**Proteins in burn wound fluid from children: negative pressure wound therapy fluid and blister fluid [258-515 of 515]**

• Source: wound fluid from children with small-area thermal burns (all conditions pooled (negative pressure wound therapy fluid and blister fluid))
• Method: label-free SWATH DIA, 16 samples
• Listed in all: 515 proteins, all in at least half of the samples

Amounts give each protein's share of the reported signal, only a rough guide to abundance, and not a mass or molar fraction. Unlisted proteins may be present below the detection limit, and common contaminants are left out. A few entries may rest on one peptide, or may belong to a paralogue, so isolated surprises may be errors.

258. NPM1, Nucleophosmin  69 ppm
259. GPX3, Glutathione peroxidase 3  68 ppm, seen in 15 of 16
260. IGLV5-39, Immunoglobulin lambda variable 5-39  66 ppm
261. CFHR1, Complement factor H-related protein 1  65 ppm
262. APOC2, Apolipoprotein C-II  65 ppm, seen in 15 of 16
263. KLK10, Kallikrein-10  65 ppm, seen in 14 of 16
264. HGFAC, Hepatocyte growth factor activator serine protease  63 ppm
265. ARG1, Arginase-1  62 ppm, seen in 14 of 16
266. SOD3, Extracellular superoxide dismutase [Cu-Zn]  61 ppm, seen in 14 of 16
267. MYL6, Myosin light polypeptide 6  61 ppm
268. TALDO1, Transaldolase  61 ppm
269. TTN, Titin  60 ppm
270. PI16, Peptidase inhibitor 16  60 ppm, seen in 14 of 16
271. TXN, Thioredoxin  59 ppm, seen in 15 of 16
272. BTD, Biotinidase  59 ppm
273. VCL, Vinculin  59 ppm, seen in 15 of 16
274. COL6A3, Collagen alpha-3(VI) chain  58 ppm
275. F13B, Coagulation factor XIII B chain  58 ppm, seen in 15 of 16
276. JUP, Junction plakoglobin  58 ppm, seen in 15 of 16
277. AHNAK2, Protein AHNAK2  57 ppm
278. IGHV4-28, Immunoglobulin heavy variable 4-28  56 ppm
279. RPSA, Small ribosomal subunit protein uS2  56 ppm
280. TPM4, Tropomyosin alpha-4 chain  55 ppm, seen in 15 of 16
281. COL1A2, Collagen alpha-2(I) chain  54 ppm, seen in 15 of 16
282. FCN2, Ficolin-2  54 ppm, seen in 14 of 16
283. MDH1, Malate dehydrogenase, cytoplasmic  54 ppm
284. H1-5, Histone H1.5  52 ppm, seen in 15 of 16
285. IGKV1D-39, Immunoglobulin kappa variable 1D-39  52 ppm, seen in 15 of 16
286. CALR, Calreticulin  51 ppm
287. ANXA2, Annexin A2  51 ppm
288. PVR, Poliovirus receptor  50 ppm, seen in 14 of 16
289. IGLC7, Immunoglobulin lambda constant 7  49 ppm
290. IGKV1-9, Immunoglobulin kappa variable 1-9  49 ppm, seen in 15 of 16
291. IGKV2-24, Immunoglobulin kappa variable 2-24  48 ppm
292. FETUB, Fetuin-B  48 ppm, seen in 14 of 16
293. S100A11, Protein S100-A11  47 ppm
294. TUBB4B, Tubulin beta-4B chain  47 ppm
295. H2AC18, Histone H2A type 2-A  47 ppm, seen in 14 of 16
296. PREX1, Phosphatidylinositol 3,4,5-trisphosphate-dependent Rac exchanger 1 protein  47 ppm
297. SHBG, Sex hormone-binding globulin  45 ppm, seen in 15 of 16
298. PLS3, Plastin-3  45 ppm, seen in 14 of 16
299. IGHV1-45, Immunoglobulin heavy variable 1-45  45 ppm
300. GPI, Glucose-6-phosphate isomerase  45 ppm
301. SPP1, Osteopontin  44 ppm
302. C4B, Complement C4-B  44 ppm
303. IGKV6-21, Immunoglobulin kappa variable 6-21  44 ppm
304. CLIC1, Chloride intracellular channel protein 1  44 ppm, seen in 15 of 16
305. TIMP1, Metalloproteinase inhibitor 1  44 ppm, seen in 14 of 16
306. PSMB1, Proteasome subunit beta type-1  43 ppm, seen in 14 of 16
307. PFN1, Profilin-1  43 ppm, seen in 14 of 16
308. IGKV6D-21, Immunoglobulin kappa variable 6D-21  42 ppm
309. HBG1, Hemoglobin subunit gamma-1  42 ppm, seen in 15 of 16
310. YWHAG, 14-3-3 protein gamma  41 ppm, seen in 15 of 16
311. ELANE, Neutrophil elastase  41 ppm, seen in 15 of 16
312. RPL12, Large ribosomal subunit protein uL11  40 ppm
313. TPM3, Tropomyosin alpha-3 chain  40 ppm, seen in 15 of 16
314. LYVE1, Lymphatic vessel endothelial hyaluronic acid receptor 1  40 ppm, seen in 15 of 16
315. THBS1, Thrombospondin-1  39 ppm, seen in 15 of 16
316. PSMA7, Proteasome subunit alpha type-7  39 ppm, seen in 14 of 16
317. CAP1, Adenylyl cyclase-associated protein 1  39 ppm
318. IGHV4-30-2, Immunoglobulin heavy variable 4-30-2  39 ppm
319. HEBP2, Heme-binding protein 2  39 ppm, seen in 15 of 16
320. YWHAE, 14-3-3 protein epsilon  39 ppm
321. H1-3, Histone H1.3  38 ppm, seen in 14 of 16
322. RAD23B, UV excision repair protein RAD23 homolog B  38 ppm, seen in 15 of 16
323. CORO1A, Coronin-1A  38 ppm, seen in 15 of 16
324. VASN, Vasorin  37 ppm
325. UBA52, Ubiquitin-ribosomal protein eL40 fusion protein  36 ppm
326. ARHGDIB, Rho GDP-dissociation inhibitor 2  36 ppm
327. HSPA8, Heat shock cognate 71 kDa protein  36 ppm, seen in 15 of 16
328. PROC, Vitamin K-dependent protein C  35 ppm, seen in 15 of 16
329. CBR1, Carbonyl reductase [NADPH] 1  35 ppm
330. COL6A1, Collagen alpha-1(VI) chain  35 ppm, seen in 15 of 16
331. PSMB6, Proteasome subunit beta type-6  33 ppm, seen in 13 of 16
332. CDH1, Cadherin-1  32 ppm, seen in 15 of 16
333. ARPC2, Actin-related protein 2/3 complex subunit 2  32 ppm, seen in 15 of 16
334. IVL, Involucrin  32 ppm
335. GLO1, Lactoylglutathione lyase  31 ppm, seen in 15 of 16
336. SAA2, Serum amyloid A-2 protein  31 ppm, seen in 14 of 16
337. SERPINB5, Serpin B5  31 ppm
338. IGHV4-38-2, Immunoglobulin heavy variable 4-38-2  30 ppm, seen in 13 of 16
339. IGHV3-73, Immunoglobulin heavy variable 3-73  30 ppm
340. RNH1, Ribonuclease inhibitor  30 ppm
341. C4BPB, C4b-binding protein beta chain  30 ppm, seen in 15 of 16
342. IGHV3-13, Immunoglobulin heavy variable 3-13  29 ppm, seen in 15 of 16
343. MMP8, Neutrophil collagenase  28 ppm, seen in 13 of 16
344. HSPA1L, Heat shock 70 kDa protein 1-like  28 ppm
345. CFP, Properdin  27 ppm
346. HSPE1, 10 kDa heat shock protein, mitochondrial  27 ppm
347. ARPC3, Actin-related protein 2/3 complex subunit 3  27 ppm, seen in 15 of 16
348. PGAM4, Probable phosphoglycerate mutase 4  27 ppm
349. IGHV3-72, Immunoglobulin heavy variable 3-72  27 ppm
350. PPBP, Platelet basic protein  27 ppm, seen in 15 of 16
351. FCGBP, IgGFc-binding protein  26 ppm, seen in 15 of 16
352. APOF, Apolipoprotein F  26 ppm, seen in 14 of 16
353. QSOX1, Sulfhydryl oxidase 1  25 ppm
354. VNN1, Pantetheinase  25 ppm, seen in 15 of 16
355. PI3, Elafin  25 ppm, seen in 15 of 16
356. MBL2, Mannose-binding protein C  25 ppm, seen in 14 of 16
357. FABP5, Fatty acid-binding protein 5  24 ppm, seen in 15 of 16
358. IGHV5-10-1, Immunoglobulin heavy variable 5-10-1  24 ppm, seen in 15 of 16
359. SLPI, Antileukoproteinase  24 ppm
360. GOT2, Aspartate aminotransferase, mitochondrial  24 ppm
361. LMNB1, Lamin-B1  23 ppm, seen in 15 of 16
362. IGKV2D-28, Immunoglobulin kappa variable 2D-28  23 ppm, seen in 14 of 16
363. NCAM1, Neural cell adhesion molecule 1  22 ppm
364. GPLD1, Phosphatidylinositol-glycan-specific phospholipase D  22 ppm, seen in 13 of 16
365. SERPINA10, Protein Z-dependent protease inhibitor  22 ppm
366. S100A4, Protein S100-A4  22 ppm, seen in 15 of 16
367. LDHB, L-lactate dehydrogenase B chain  22 ppm
368. TXNDC17, Thioredoxin domain-containing protein 17  22 ppm, seen in 14 of 16
369. TADA2B, Transcriptional adapter 2-beta  21 ppm
370. B2M, Beta-2-microglobulin  21 ppm, seen in 15 of 16
371. H2AC6, Histone H2A type 1-C  21 ppm, seen in 13 of 16
372. CYCS, Cytochrome c  21 ppm, seen in 15 of 16
373. NME2, Nucleoside diphosphate kinase B  21 ppm, seen in 15 of 16
374. TNXB, Tenascin-X  21 ppm
375. IGHV3-7, Immunoglobulin heavy variable 3-7  20 ppm, seen in 14 of 16
376. DDT, D-dopachrome decarboxylase  20 ppm
377. SSBP1, Single-stranded DNA-binding protein, mitochondrial  20 ppm
378. VCP, Transitional endoplasmic reticulum ATPase  19 ppm, seen in 15 of 16
379. MYH9, Myosin-9  19 ppm, seen in 14 of 16
380. MASP2, Mannan-binding lectin serine protease 2  19 ppm, seen in 14 of 16
381. IGLV7-43, Immunoglobulin lambda variable 7-43  19 ppm, seen in 15 of 16
382. CFL1, Cofilin-1  19 ppm, seen in 15 of 16
383. TUBA1C, Tubulin alpha-1C chain  18 ppm, seen in 14 of 16
384. EFEMP1, EGF-containing fibulin-like extracellular matrix protein 1  18 ppm, seen in 14 of 16
385. OGN, Mimecan  18 ppm, seen in 14 of 16
386. H3-3A, Histone H3.3  18 ppm
387. LGALS1, Galectin-1  18 ppm, seen in 14 of 16
388. S100A2, Protein S100-A2  18 ppm, seen in 15 of 16
389. PDIA3, Protein disulfide-isomerase A3  18 ppm
390. IGKV2D-29, Immunoglobulin kappa variable 2D-29  17 ppm, seen in 14 of 16
391. ACTR2, Actin-related protein 2  17 ppm, seen in 14 of 16
392. PSMB5, Proteasome subunit beta type-5  17 ppm
393. IGKV1-6, Immunoglobulin kappa variable 1-6  16 ppm, seen in 13 of 16
394. AGPAT1, 1-acyl-sn-glycerol-3-phosphate acyltransferase alpha  16 ppm
395. MIF, Macrophage migration inhibitory factor  16 ppm, seen in 13 of 16
396. LSM3, U6 snRNA-associated Sm-like protein LSm3  16 ppm, seen in 15 of 16
397. BLVRB, Flavin reductase (NADPH)  16 ppm, seen in 15 of 16
398. PROCR, Endothelial protein C receptor  15 ppm, seen in 13 of 16
399. FGFBP1, Fibroblast growth factor-binding protein 1  15 ppm, seen in 15 of 16
400. TUBB, Tubulin beta chain  15 ppm, seen in 13 of 16
401. HBG2, Hemoglobin subunit gamma-2  15 ppm, seen in 13 of 16
402. CFHR4, Complement factor H-related protein 4  15 ppm, seen in 15 of 16
403. PSMA4, Proteasome subunit alpha type-4  14 ppm, seen in 14 of 16
404. GSR, Glutathione reductase, mitochondrial  14 ppm, seen in 15 of 16
405. CTSB, Cathepsin B  14 ppm, seen in 14 of 16
406. PYGL, Glycogen phosphorylase, liver form  13 ppm, seen in 15 of 16
407. RPS12, Small ribosomal subunit protein eS12  13 ppm, seen in 13 of 16
408. GNB4, Guanine nucleotide-binding protein subunit beta-4  13 ppm
409. RPL22, Large ribosomal subunit protein eL22  13 ppm, seen in 15 of 16
410. GMFG, Glia maturation factor gamma  13 ppm, seen in 14 of 16
411. CALM3, Calmodulin-3  13 ppm, seen in 15 of 16
412. PPIAL4A, Peptidyl-prolyl cis-trans isomerase A-like 4A  12 ppm, seen in 13 of 16
413. IGLV9-49, Immunoglobulin lambda variable 9-49  12 ppm, seen in 15 of 16
414. PLTP, Phospholipid transfer protein  12 ppm, seen in 15 of 16
415. HSPA6, Heat shock 70 kDa protein 6  12 ppm, seen in 13 of 16
416. PRKCSH, Glucosidase 2 subunit beta  12 ppm, seen in 13 of 16
417. PSMA5, Proteasome subunit alpha type-5  12 ppm, seen in 15 of 16
418. IGLV3-16, Immunoglobulin lambda variable 3-16  12 ppm, seen in 15 of 16
419. H2BC13, Histone H2B type 1-L  11 ppm, seen in 13 of 16
420. WDR1, WD repeat-containing protein 1  11 ppm
421. CRISP3, Cysteine-rich secretory protein 3  11 ppm, seen in 13 of 16
422. YWHAB, 14-3-3 protein beta/alpha  11 ppm, seen in 14 of 16
423. ARF5, ADP-ribosylation factor 5  11 ppm, seen in 13 of 16
424. GGH, Gamma-glutamyl hydrolase  10 ppm, seen in 14 of 16
425. NPHP3, Nephrocystin-3  10 ppm, seen in 14 of 16
426. RNASE4, Ribonuclease 4  10 ppm, seen in 15 of 16
427. P0DOX4, Immunoglobulin epsilon heavy chain  10 ppm, seen in 14 of 16
428. IGKV1D-16, Immunoglobulin kappa variable 1D-16  10 ppm, seen in 14 of 16
429. EIF5A2, Eukaryotic translation initiation factor 5A-2  9.9 ppm, seen in 14 of 16
430. CAPZB, F-actin-capping protein subunit beta  9.5 ppm, seen in 13 of 16
431. IGKV1D-12, Immunoglobulin kappa variable 1D-12  9.4 ppm, seen in 13 of 16
432. MASP1, Mannan-binding lectin serine protease 1  9.3 ppm, seen in 14 of 16
433. GSS, Glutathione synthetase  9.3 ppm, seen in 13 of 16
434. IGHV1-24, Immunoglobulin heavy variable 1-24  9 ppm, seen in 13 of 16
435. CCT5, T-complex protein 1 subunit epsilon  8.9 ppm, seen in 14 of 16
436. COLEC11, Collectin-11  8.9 ppm, seen in 15 of 16
437. CAST, Calpastatin  8.6 ppm, seen in 13 of 16
438. CHL1, Neural cell adhesion molecule L1-like protein  8.5 ppm, seen in 15 of 16
439. PTMS, Parathymosin  8.4 ppm, seen in 15 of 16
440. HSPG2, Basement membrane-specific heparan sulfate proteoglycan core protein  8.4 ppm
441. OTUB1, Ubiquitin thioesterase OTUB1  8.2 ppm, seen in 13 of 16
442. YWHAQ, 14-3-3 protein theta  8 ppm, seen in 15 of 16
443. LSM8, U6 snRNA-associated Sm-like protein LSm8  7.8 ppm, seen in 15 of 16
444. BRCA1, Breast cancer type 1 susceptibility protein  7.7 ppm, seen in 15 of 16
445. IGKV1D-8, Immunoglobulin kappa variable 1D-8  7.6 ppm, seen in 14 of 16
446. PSMA1, Proteasome subunit alpha type-1  7.3 ppm, seen in 13 of 16
447. FSTL1, Follistatin-related protein 1  7.3 ppm, seen in 14 of 16
448. TYMP, Thymidine phosphorylase  6.9 ppm, seen in 14 of 16
449. H2BC12L, Histone H2B type F-S  6.8 ppm, seen in 14 of 16
450. TPD52, Tumor protein D52  6.8 ppm, seen in 13 of 16
451. TPT1, Translationally-controlled tumor protein  6.6 ppm, seen in 15 of 16
452. TFRC, Transferrin receptor protein 1  6.6 ppm
453. GDI2, Rab GDP dissociation inhibitor beta  6.6 ppm, seen in 15 of 16
454. KDM4C, Lysine-specific demethylase 4C  6.5 ppm, seen in 14 of 16
455. ANXA1, Annexin A1  6.5 ppm, seen in 13 of 16
456. IGHV3-43D, Immunoglobulin heavy variable 3-43D  6.4 ppm, seen in 15 of 16
457. IGKV1-16, Immunoglobulin kappa variable 1-16  6.2 ppm, seen in 14 of 16
458. CA2, Carbonic anhydrase 2  5.8 ppm, seen in 14 of 16
459. CAPG, Macrophage-capping protein  5.8 ppm, seen in 14 of 16
460. IQGAP1, Ras GTPase-activating-like protein IQGAP1  5.8 ppm, seen in 14 of 16
461. HMGB2, High mobility group protein B2  5.8 ppm
462. IGKV1-8, Immunoglobulin kappa variable 1-8  5.8 ppm
463. ATP6V1G1, V-type proton ATPase subunit G 1  5.7 ppm, seen in 14 of 16
464. LYPD3, Ly6/PLAUR domain-containing protein 3  5.4 ppm, seen in 14 of 16
465. S100P, Protein S100-P  5.2 ppm, seen in 13 of 16
466. F5, Coagulation factor V  5.1 ppm, seen in 14 of 16
467. HNRNPA2B1, Heterogeneous nuclear ribonucleoproteins A2/B1  5.1 ppm, seen in 14 of 16
468. IGLV2-18, Immunoglobulin lambda variable 2-18  5 ppm, seen in 13 of 16
469. S100A6, Protein S100-A6  4.8 ppm, seen in 14 of 16
470. RNASE2, Non-secretory ribonuclease  4.8 ppm, seen in 13 of 16
471. EBLN2, Endogenous Bornavirus-like nucleoprotein 2  4.8 ppm, seen in 15 of 16
472. DSC2, Desmocollin-2  4.6 ppm, seen in 14 of 16
473. PF4V1, Platelet factor 4 variant  4.5 ppm, seen in 14 of 16
474. SLC4A1, Band 3 anion transport protein  4.5 ppm, seen in 13 of 16
475. APOC4, Apolipoprotein C-IV  4.4 ppm, seen in 13 of 16
476. NPEPPS, Puromycin-sensitive aminopeptidase  4.4 ppm, seen in 13 of 16
477. SH3BGRL3, SH3 domain-binding glutamic acid-rich-like protein 3  4.3 ppm, seen in 14 of 16
478. ICAM2, Intercellular adhesion molecule 2  4.2 ppm, seen in 14 of 16
479. MDH2, Malate dehydrogenase, mitochondrial  4.1 ppm, seen in 14 of 16
480. DSG2, Desmoglein-2  4.1 ppm, seen in 14 of 16
481. PHGDH, D-3-phosphoglycerate dehydrogenase  4 ppm, seen in 14 of 16
482. SNRPD3, Small nuclear ribonucleoprotein Sm D3  4 ppm, seen in 13 of 16
483. NPC2, NPC intracellular cholesterol transporter 2  3.7 ppm, seen in 14 of 16
484. TTC17, Tetratricopeptide repeat protein 17  3.5 ppm, seen in 13 of 16
485. ANXA2P2, Putative annexin A2-like protein  3.5 ppm, seen in 14 of 16
486. RNASE1, Ribonuclease pancreatic  3.4 ppm, seen in 15 of 16
487. HNRNPD, Heterogeneous nuclear ribonucleoprotein D0  3.2 ppm, seen in 11 of 16
488. IGHV3-20, Immunoglobulin heavy variable 3-20  3.1 ppm, seen in 13 of 16
489. RPLP2, Large ribosomal subunit protein P2  3.1 ppm, seen in 14 of 16
490. HNRNPA1, Heterogeneous nuclear ribonucleoprotein A1  3.1 ppm, seen in 12 of 16
491. ALAD, Delta-aminolevulinic acid dehydratase  3 ppm, seen in 13 of 16
492. ABCC3, ATP-binding cassette sub-family C member 3  3 ppm
493. CKMT1A, Creatine kinase U-type, mitochondrial  2.9 ppm, seen in 14 of 16
494. ARPC5, Actin-related protein 2/3 complex subunit 5  2.9 ppm, seen in 13 of 16
495. LCAT, Phosphatidylcholine-sterol acyltransferase  2.9 ppm, seen in 13 of 16
496. CAMP, Cathelicidin antimicrobial peptide  2.7 ppm, seen in 13 of 16
497. PSMB9, Proteasome subunit beta type-9  2.7 ppm, seen in 13 of 16
498. ADIPOQ, Adiponectin  2.7 ppm, seen in 13 of 16
499. PEPD, Xaa-Pro dipeptidase  2.6 ppm, seen in 13 of 16
500. PLIN3, Perilipin-3  2.5 ppm, seen in 14 of 16
501. IDH1, Isocitrate dehydrogenase [NADP] cytoplasmic  2.5 ppm, seen in 13 of 16
502. FAM180A, Protein FAM180A  2.5 ppm, seen in 15 of 16
503. IGHV1-69D, Immunoglobulin heavy variable 1-69D  2.5 ppm, seen in 13 of 16
504. TLN1, Talin-1  2.4 ppm, seen in 13 of 16
505. NDRG1, Protein NDRG1  2.3 ppm, seen in 14 of 16
506. PGD, 6-phosphogluconate dehydrogenase, decarboxylating  2.3 ppm, seen in 14 of 16
507. F9, Coagulation factor IX  2.3 ppm, seen in 12 of 16
508. CTSV, Cathepsin L2  1.8 ppm, seen in 13 of 16
509. IGHV1-46, Immunoglobulin heavy variable 1-46  1.5 ppm, seen in 12 of 16
510. PSMA6, Proteasome subunit alpha type-6  1.2 ppm, seen in 11 of 16
511. IGLV4-69, Immunoglobulin lambda variable 4-69  1.1 ppm, seen in 10 of 16
512. BASP1, Brain acid soluble protein 1  0.95 ppm, seen in 10 of 16
513. CD163, Scavenger receptor cysteine-rich type 1 protein M130  0.9 ppm, seen in 9 of 16
514. SERPINA12, Serpin A12  0.9 ppm, seen in 10 of 16
515. PRDX5, Peroxiredoxin-5, mitochondrial  0.85 ppm, seen in 9 of 16